## Jacalin-related lectin 44 (JAL44) in Arabidopsis thaliana

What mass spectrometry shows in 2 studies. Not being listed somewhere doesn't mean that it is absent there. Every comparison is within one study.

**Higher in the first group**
* ctu2 mutant vs wild type — roots of 15-day-old Arabidopsis thaliana seedlings — 1.6-fold (n=6)
* nitrogen starvation vs control with nitrogen — Arabidopsis thaliana Col-0 plants — 4-fold (n=4)
* nitrogen starvation vs control with nitrogen, in atg7 knockout — Arabidopsis thaliana plants — 3.9-fold (n=4)